Phosphatidylcholines, sphingomyelins, ceramides and phosphatidylserines in normal human esophageal biopsies

Biopsies of healthy squamous lining of the human esophagus were collected during endoscopy or surgery and stored in RNAlater. Lipids were extracted in cold methanol and measured with a targeted LC-MS method covering phosphatidylcholine (PC), sphingomyelin (SM), ceramide (Cer, including dihydroceramides with a saturated 18:0 sphinganine base) and phosphatidylserine (PS) species.

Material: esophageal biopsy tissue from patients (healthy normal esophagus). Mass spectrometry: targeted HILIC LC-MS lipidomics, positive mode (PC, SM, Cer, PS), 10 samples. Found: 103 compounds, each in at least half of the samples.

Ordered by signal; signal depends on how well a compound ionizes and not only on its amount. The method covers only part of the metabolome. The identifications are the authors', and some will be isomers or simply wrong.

- SM 18:1;O2/16:0
- PC 32:0
- PC 34:1
- SM 18:0;O2/16:0
- PC 30:0
- PC 34:2
- PC 32:1
- PC 36:2
- PC 36:3
- PC 34:0
- PC 36:1
- SM 18:1;O2/18:0
- SM 18:1;O2/24:1
- PC 36:4
- SM 18:1;O2/24:0
- SM 18:1;O2/22:0
- SM 18:0;O2/18:0
- SM 18:1;O2/20:0
- PC 38:4
- PC 38:5
- SM 18:0;O2/20:0
- PC 34:3
- SM 18:0;O2/24:0
- SM 18:1;O2/26:0
- SM 18:1;O2/16:1
- PC 38:6
- PC 34:4
- SM 18:0;O2/22:0
- SM 18:1;O2/26:1
- SM 18:1;O2/24:2
- PC 38:3
- PC 32:2
- PC 36:5
- SM 18:1;O2/18:1
- PC 30:1
- SM 18:1;O2/22:1
- PC 36:0
- PC 38:2
- Cer 18:1;O2/24:1
- SM 18:1;O2/20:1
- Cer 18:1;O2/24:2
- PC 40:6
- PC 34:5
- SM 18:0;O2/26:0
- PC 40:7
- Cer 18:1;O2/16:1
- Cer 18:0;O2/16:0
- Cer 18:1;O2/16:0
- Cer 18:1;O2/22:4
- Cer 18:0;O2/24:0
- PC 40:5
- PC 38:0
- Cer 18:1;O2/22:2
- Cer 18:1;O2/24:0
- SM 18:1;O2/16:2
- PC 38:1
- PC 40:8
- SM 18:1;O2/22:2
- Cer 18:1;O2/22:5
- Cer 18:1;O2/26:1
- Cer 18:1;O2/22:1
- PS 34:1
- SM 18:1;O2/22:6
- Cer 18:0;O2/26:1
- Cer 18:0;O2/18:0
- PS 36:1
- PS 36:2
- PC 40:4
- Cer 18:0;O2/22:0
- Cer 18:1;O2/18:1
- Cer 18:0;O2/20:0
- SM 18:1;O2/18:2
- Cer 18:1;O2/22:0
- Cer 18:0;O2/24:1
- Cer 18:2;O2/24:1
- Cer 18:2;O2/24:2
- Cer 18:1;O2/18:0
- PS 36:0
- Cer 18:1;O2/20:1
- Cer 18:1;O2/22:3
- Cer 18:1;O2/22:6
- Cer 18:0;O2/26:2
- PC 30:2
- Cer 18:1;O2/20:0
- PC 40:3
- SM 18:1;O2/20:2
- Cer 18:0;O2/24:2
- Cer 18:1;O2/26:0
- PC 40:2
- SM 18:1;O2/22:3
- PC 40:1
- Cer 18:0;O2/14:0
- Cer 18:0;O2/26:0
- Cer 18:1;O2/20:2
- PS 32:1
- PS 34:0
- Cer 18:2;O2/16:0
- Cer 18:1;O2/14:0
- Cer 18:2;O2/16:1
- Cer 18:2;O2/22:0
- Cer 18:2;O2/18:0
- PS 32:0
- Cer 18:2;O2/20:0

Sphingomyelins with a 16:0 chain and the common PC species 32:0 and 34:1 give the strongest signals, and ceramides and phosphatidylserines sit far lower. Response factors differ between lipid classes in this method, so ranks across classes reflect signal rather than amount.